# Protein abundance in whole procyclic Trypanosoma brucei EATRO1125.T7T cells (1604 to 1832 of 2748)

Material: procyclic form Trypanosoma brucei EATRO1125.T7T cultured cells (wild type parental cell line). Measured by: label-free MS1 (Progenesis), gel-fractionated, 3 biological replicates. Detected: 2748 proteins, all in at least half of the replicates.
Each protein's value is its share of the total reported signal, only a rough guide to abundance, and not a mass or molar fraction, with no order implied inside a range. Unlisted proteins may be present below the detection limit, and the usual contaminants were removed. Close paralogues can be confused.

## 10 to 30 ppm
id	protein_name
PIF5	ATP-dependent DNA helicase PIF5
PRMT7	Protein arginine N-methyltransferase 7
Tb11.02.5380	exosome complex exonuclease RRP44p homologue
Tb11.0890	epsinR
Tb11.1390	Transmembrane protein
Tb11.v5.0365.1-p1	hypothetical protein, conserved
Tb11.v5.0564.1-p1	protein kinase, putative
TB927.1.1560	vesicular-fusion protein nsf, putative
Tb927.1.720:mRNA-p1	phosphoglycerate kinase
Tb927.10.10160:mRNA-p1	Kinetoplast polyadenylation factor 4
Tb927.10.10290:mRNA-p1	hypothetical protein, conserved
Tb927.10.11250:mRNA-p1	Coiled-coil domain-containing protein 40 homolog
Tb927.10.1130:mRNA-p1	dynein arm light chain, axonemal, putative
Tb927.10.11380:mRNA-p1	hypothetical protein, conserved
Tb927.10.11990:mRNA-p1	60S ribosome subunit biogenesis protein NIP7, putative
Tb927.10.1210:mRNA-p1	katanin, putative
Tb927.10.13270:mRNA-p1	Periodic tryptophan protein 2 homolog, putative
Tb927.10.13290:mRNA-p1	ethanolamine phosphotransferase (EPT)
Tb927.10.13517:mRNA-p1	40S ribosomal protein S27-like, putative
Tb927.10.13660:mRNA-p1	Domain of unknown function DUF21, putative
Tb927.10.14030:mRNA-p1	hypothetical protein, conserved
Tb927.10.14090:mRNA-p1	transporter, putative
Tb927.10.1430:mRNA-p1	hypothetical protein, conserved
Tb927.10.14320:mRNA-p1	Flagellum attachment zone protein 9
Tb927.10.14380:mRNA-p1	Hsp70 protein, putative
Tb927.10.14510:mRNA-p1	root hair defective 3 GTP-binding protein (RHD3), putative
Tb927.10.14570:mRNA-p1	kinesin motor domain containing protein, putative
Tb927.10.15000:mRNA-p1	hypothetical protein, conserved
Tb927.10.15170:mRNA-p1	hypothetical protein, conserved
Tb927.10.15270:mRNA-p1	metallo- peptidase, Clan MG, Family M24
Tb927.10.15290:mRNA-p1	tubulin binding cofactor c, putative
Tb927.10.1580:mRNA-p1	MICOS complex subunit MIC10-1
Tb927.10.16110:mRNA-p1	component of motile flagella 1
Tb927.10.1690:mRNA-p1	cytosolic Fe-S cluster assembly factor NBP35, putative
Tb927.10.2320:mRNA-p1	Nucleoporin NUP41
Tb927.10.3040:mRNA-p1	succinate dehydrogenase subunit
Tb927.10.3150:mRNA-p1	N-acetyltransferase, putative
Tb927.10.3250:mRNA-p1	Mitochondrial SSU ribosomal protein, putative
Tb927.10.3640:mRNA-p1	nuclear transmembrane protein, putative
Tb927.10.4460:mRNA-p1	leucine carboxyl methyltransferase, putative
Tb927.10.4690:mRNA-p1	dynein light chain, putative
Tb927.10.470:mRNA-p1	choline dehydrogenase, putative
Tb927.10.4760:mRNA-p1	Integral membrane protein DUF106, putative
Tb927.10.4850:mRNA-p1	hypothetical protein, conserved
Tb927.10.5520:mRNA-p1	AmmeMemoRadiSam system protein B, putative
Tb927.10.5860:mRNA-p1	hypothetical protein, conserved
Tb927.10.6010:mRNA-p1	Cohesin subunit SCC3, putative
Tb927.10.6490:mRNA-p1	KIAA1430 homologue, putative
Tb927.10.650:mRNA-p1	Component of motile flagella 17
Tb927.10.6670:mRNA-p1	dynein light chain, putative
Tb927.10.7110:mRNA-p1	Myo-inositol 1-phosphate synthase
Tb927.10.7210:mRNA-p1	Flagellum attachment zone protein 17
Tb927.10.7470:mRNA-p1	RNA-binding protein, putative
Tb927.10.7630:mRNA-p1	transportin2- like protein
Tb927.10.7690:mRNA-p1	Component of motile flagella 4
Tb927.10.7750:mRNA-p1	hypothetical protein, conserved
Tb927.10.820:mRNA-p1	hypothetical protein, conserved
Tb927.10.840:mRNA-p1	Flagellum attachment zone protein 6
Tb927.10.8410:mRNA-p1	hypothetical protein, conserved
Tb927.10.8420:mRNA-p1	Phosphatidylinositol 3-kinase tor1
Tb927.10.8880:mRNA-p1	RNA interference factor 4
Tb927.10.9400:mRNA-p1	splicing factor 1
Tb927.10.9890:mRNA-p1	hypothetical protein, conserved
Tb927.10.9910:mRNA-p1	PSP1 C-terminal conserved region, putative
Tb927.11.10570:mRNA-p1	LSU ribosomal protein, mitochondrial, putative
Tb927.11.10820:mRNA-p1	Casein kinase II subunit beta, putative
Tb927.11.11090:mRNA-p1	Nucleoporin NUP140
Tb927.11.11480:mRNA-p1	Trichohyalin, putative
Tb927.11.11780:mRNA-p1	acyl-CoA dehydrogenase, putative
Tb927.11.11950:mRNA-p1	cytochrome oxidase assembly protein, putative
Tb927.11.11965:mRNA-p1	cytoskeleton-associated protein, putative
Tb927.11.12110:mRNA-p1	RNA helicase, putative
Tb927.11.12220:mRNA-p1	catalytic subunit of the vacuolar transporter chaperone 4
Tb927.11.12540:mRNA-p1	leucine-rich repeat protein (LRRP), putative
Tb927.11.12610:mRNA-p1	cyclin 1
Tb927.11.13060:mRNA-p1	translation-associated element 2, putative
Tb927.11.13270:mRNA-p1	hypothetical protein, conserved
Tb927.11.13290:mRNA-p1	mitochondrial import inner membrane translocase subunit tim17
Tb927.11.13380:mRNA-p1	ATP-dependent helicase, putative
Tb927.11.13750:mRNA-p1	Ras-related protein Rab4
Tb927.11.14760:mRNA-p1	Clustered mitochondria/Translation initiation factor eIF3 subunit 135, putative
Tb927.11.14870:mRNA-p1	NAD+ synthase, putative
Tb927.11.15190:mRNA-p1	Domain of unknown function (DUF4200), putative
Tb927.11.15220:mRNA-p1	hypothetical protein, conserved
Tb927.11.15750:mRNA-p1	AMP deaminase, putative
Tb927.11.1770:mRNA-p1	hypothetical protein, conserved
Tb927.11.2110:mRNA-p1	Snf7, putative
Tb927.11.2420:mRNA-p1	Tubulin-tyrosine ligase family, putative
Tb927.11.2620:mRNA-p1	hypothetical protein, conserved
Tb927.11.2930:mRNA-p1	membrane-associated protein, putative
Tb927.11.2950:mRNA-p1	Nucleoporin NUP89
Tb927.11.3280:mRNA-p1	Kinesin-13 5, putative
Tb927.11.3510:mRNA-p1	hypothetical protein, conserved
Tb927.11.3690:mRNA-p1	Alpha/beta hydrolase family, putative
Tb927.11.3710:mRNA-p1	hypothetical protein, conserved
Tb927.11.4550:mRNA-p1	Domain of unknown function (DUF4200), putative
Tb927.11.4980:mRNA-p1	ATP-dependent DEAD/H RNA helicase, putative
Tb927.11.5250:mRNA-p1	hypothetical protein, conserved
Tb927.11.5850:mRNA-p1	RNA-binding protein 38, putative
Tb927.11.5970:mRNA-p1	phosphoinositide-specific phospholipase C
Tb927.11.6470:mRNA-p1	MICOS complex subunit MIC16
Tb927.11.6530:mRNA-p1	hypothetical protein, conserved
Tb927.11.6630:mRNA-p1	3-methylcrotonoyl-CoA carboxylase beta subunit, putative
Tb927.11.6740:mRNA-p1	pumilio/PUF RNA binding protein 10, putative
Tb927.11.8030:mRNA-p1	hypothetical protein, conserved
Tb927.11.8080:mRNA-p1	btb/poz domain containing protein, putative
Tb927.11.8180:mRNA-p1	hypothetical protein, conserved
Tb927.11.8270:mRNA-p1	hypothetical protein, conserved
Tb927.11.9440:mRNA-p1	Component of motile flagella 63
Tb927.11.9810:mRNA-p1	NUDIX hydrolase 3, putative
Tb927.2.1890:mRNA-p1	E2-like ubiquitin-conjugation enzyme
Tb927.2.2340:mRNA-p1	Glycerophosphoryl diester phosphodiesterase family, putative
Tb927.2.240:mRNA-p1	retrotransposon hot spot protein 5 (RHS5), putative
Tb927.2.3370:mRNA-p1	UDP-Gal or UDP-GlcNAc-dependent glycosyltransferase, putative
Tb927.2.3580:mRNA-p1	transcription elongation factor s-II, putative
Tb927.2.370:mRNA-p1	retrotransposon hot spot protein 1 (RHS1), putative
Tb927.2.4330:mRNA-p1	paraflagellar rod protein 5, putative
Tb927.3.1260:mRNA-p1	hypothetical protein, conserved
Tb927.3.1300:mRNA-p1	hypothetical protein, conserved
Tb927.3.2190:mRNA-p1	Capping enzyme RNA triphosphatase 1
Tb927.3.2470:mRNA-p1	Pumilio homology domain family member 8
Tb927.3.3590:mRNA-p1	U3 small nucleolar ribonucleoprotein protein MPP10, putative
Tb927.3.4250:mRNA-p1	hypothetical protein, conserved
Tb927.3.4980:pseudogenic_transcript-p1	hypothetical protein, conserved, frameshift
Tb927.3.5320:mRNA-p1	UBX domain-containing protein
Tb927.3.5350:mRNA-p1	hypothetical protein, conserved
Tb927.3.590:mRNA-p1	adenosine transporter, putative
Tb927.3.720:mRNA-p1	zinc finger protein 3
Tb927.4.1020:mRNA-p1	serine-palmitoyl-CoA transferase, putative
Tb927.4.1330:mRNA-p1	DNA topoisomerase IB, large subunit
Tb927.4.1380:mRNA-p1	D-Tyr-tRNA(Tyr) deacylase, putative
Tb927.4.1510:mRNA-p1	phospholipid-translocating ATPase, putative
Tb927.4.1670:mRNA-p1	cytochrome b5-like Heme/Steroid binding domain containing protein, putative
Tb927.4.1890:mRNA-p1	hypothetical protein, conserved
Tb927.4.2260:mRNA-p1	centrin-1
Tb927.4.2350:mRNA-p1	twinfilin
Tb927.4.2410:mRNA-p1	Glycosyl hydrolase family 65 central catalytic domain/Haloacid dehalogenase-like hydrolase, putative
Tb927.4.2850:mRNA-p1	hypothetical protein, conserved
Tb927.4.3160:mRNA-p1	dihydroxyacetone phosphate acyltransferase, putative
Tb927.4.3680:mRNA-p1	protein phosphatase 2C, putative
Tb927.4.4210:mRNA-p1	ATP-dependent zinc metalloprotease AFG3-like, putative
Tb927.4.5030:mRNA-p1	protein phosphatase 1
Tb927.4.5040:mRNA-p1	dihydrolipoamide dehydrogenase
Tb927.4.860:mRNA-p1	hypothetical protein, conserved
Tb927.5.1030:mRNA-p1	Iron-sulfur assembly protein 2
Tb927.5.2140:mRNA-p1	regulator of nonsense transcripts 1
Tb927.5.2380:mRNA-p1	hydrolase, alpha/beta fold family, putative
Tb927.5.2410:mRNA-p1	kinesin, putative
Tb927.5.2510:mRNA-p1	hypothetical protein, conserved
Tb927.5.3390:pseudogenic_transcript-p1	ADG1, pseudogene
Tb927.5.3560:mRNA-p1	vesicle-associated membrane protein, putative
Tb927.5.3610:mRNA-p1	adaptor complex protein (AP) 3 delta subunit 1, putative
Tb927.5.3900:mRNA-p1	Galactose oxidase, central domain/Domain of unknown function (DUF4110), putative
Tb927.5.3980:mRNA-p1	mitochondrial ribosomal protein L15
Tb927.5.4350:mRNA-p1	Nudix hydrolase 2
Tb927.5.550:mRNA-p1	V-type proton ATPase subunit D, putative
Tb927.5.570:mRNA-p1	hypothetical protein, conserved
Tb927.5.940:mRNA-p1	NADH-dependent fumarate reductase, putative
Tb927.5.980:mRNA-p1	2OG-Fe(II) oxygenase superfamily, putative
Tb927.6.1140:mRNA-p1	dolichyl-P-Man:GDP-Man5GlcNAc2-PP-dolichyl alpha-1,2-mannosyltransferase, putative
Tb927.6.180:mRNA-p1	receptor-type adenylate cyclase GRESAG 4, putative
Tb927.6.2050:mRNA-p1	ribosome biogenesis regulatory protein (RRS1), putative
Tb927.6.2250:mRNA-p1	rac serine-threonine kinase, putative
Tb927.6.2270:mRNA-p1	AdoMet dependent proline di-methyltransferase, putative
Tb927.6.2780:mRNA-p1	U3 small nuclear ribonucleoprotein (snRNP), putative
Tb927.6.3020:mRNA-p1	hypothetical protein, conserved
Tb927.6.3100:mRNA-p1	Intraflagellar transport complex B protein 46 C terminal, putative
Tb927.6.3140:mRNA-p1	Ubiquitin-like protein 11
Tb927.6.3930:mRNA-p1	LSU ribosomal protein, mitochondrial, putative
Tb927.6.4070:mRNA-p1	hypothetical protein, conserved
Tb927.6.4200:mRNA-p1	LSU ribosomal protein, mitochondrial, putative
Tb927.6.4560:mRNA-p1	Mitochondrial SSU ribosomal protein, putative
Tb927.6.4600:mRNA-p1	pre-mRNA splicing factor ATP-dependent RNA helicase, putative
Tb927.6.4750:mRNA-p1	hypothetical protein, conserved
Tb927.6.4950:mRNA-p1	Protein mago nashi homolog
Tb927.6.590:mRNA-p1	hypothetical protein, conserved
Tb927.6.840:mRNA-p1	hypothetical protein, conserved
Tb927.7.1360:mRNA-p1	hypothetical protein, conserved
Tb927.7.1620:mRNA-p1	Cleavage factor I 25 kDa subunit, putative
Tb927.7.2140:mRNA-p1	zinc finger protein family member, putative
Tb927.7.2680:mRNA-p1	zinc finger protein family member, putative
Tb927.7.2750:mRNA-p1	calcium/calmodulin-dependent protein kinase, putative
Tb927.7.3360:mRNA-p1	farnesyl pyrophosphate synthase
Tb927.7.3420:mRNA-p1	peptidyl-prolyl cis-trans isomerase, putative
Tb927.7.4710:mRNA-p1	Mitochondrial ribosomal protein L46
Tb927.7.4950:mRNA-p1	NAD(P)-dependent steroid dehydrogenase protein, putative
Tb927.7.5700:mRNA-p1	peripherally associated ATOM36
Tb927.7.5790:mRNA-p1	protein disulfide isomerase, putative
Tb927.7.650:mRNA-p1	Nucleolar protein 105
Tb927.7.7250:mRNA-p1	Ankyrin repeats (3 copies), putative
Tb927.7.970:mRNA-p1	NMD3 family, putative
Tb927.8.1500:mRNA-p1	hypothetical protein, conserved
Tb927.8.1950:mRNA-p1	hypothetical protein, conserved
Tb927.8.2380:mRNA-p1	ABC transporter, putative
Tb927.8.3540	Trans-sialidase
Tb927.8.3710:mRNA-p1	3'-5' exonuclease
Tb927.8.4030:mRNA-p1	class I transcription factor A, subunit 5a
Tb927.8.4390:mRNA-p1	translation initiation factor eIF-2B subunit beta, putative
Tb927.8.4400:mRNA-p1	Outer dynein arm docking complex protein 1, putative
Tb927.8.4870:mRNA-p1	Component of motile flagella 6
Tb927.8.5030:mRNA-p1	transport protein particle (TRAPP) component, Bet3, putative
Tb927.8.5220:mRNA-p1	hypothetical protein, conserved
Tb927.8.5300:mRNA-p1	hypothetical protein, conserved
Tb927.8.5630:mRNA-p1	dihydroorotase, putative
Tb927.8.5710:mRNA-p1	recombination initiation protein NBS1, putative
Tb927.8.8120:mRNA-p1	hypothetical protein, conserved
Tb927.9.10920:mRNA-p1	kinetoplastid kinetochore protein 3
Tb927.9.11260:mRNA-p1	nucleoside diphosphate kinase, putative
Tb927.9.12150:mRNA-p1	transport protein particle (TRAPP) subunit, putative
Tb927.9.12770:mRNA-p1	Kinetoplast polyadenylation factor 3
Tb927.9.13320:mRNA-p1	hypothetical protein, conserved
Tb927.9.13510:mRNA-p1	Poly(A)-specific ribonuclease PARN-3
Tb927.9.13610:mRNA-p1	helicase, putative
Tb927.9.13970:mRNA-p1	hypothetical protein, conserved
Tb927.9.14100:mRNA-p1	hypothetical protein, conserved
Tb927.9.14240:mRNA-p1	Nucleoporin NUP82
Tb927.9.15070:mRNA-p1	hypothetical protein, conserved
Tb927.9.15330:mRNA-p1	U3 small nucleolar RNA-associated protein 6, putative
Tb927.9.15810:mRNA-p1	retrotransposon hot spot protein 3 (RHS3), putative
Tb927.9.3630:mRNA-p1	BSD domain containing protein, putative
Tb927.9.4210:mRNA-p1	fatty acyl CoA synthetase 3
Tb927.9.4850:mRNA-p1	leucine-rich repeat protein (LRRP), putative
Tb927.9.5410:mRNA-p1	hypothetical protein, conserved
Tb927.9.6060:mRNA-p1	ERV/ALR sulfhydryl oxidase domain-containing protein
Tb927.9.6450:mRNA-p1	peroxisomal membrane protein (Pex16), putative
Tb927.9.6620:mRNA-p1	hypothetical protein, conserved
Tb927.9.7190:mRNA-p1	Trans-2-enoyl-ACP reductase 1, putative
Tb927.9.7800:mRNA-p1	hypothetical protein, conserved
Tb927.9.8260:mRNA-p1	rhomboid-like protein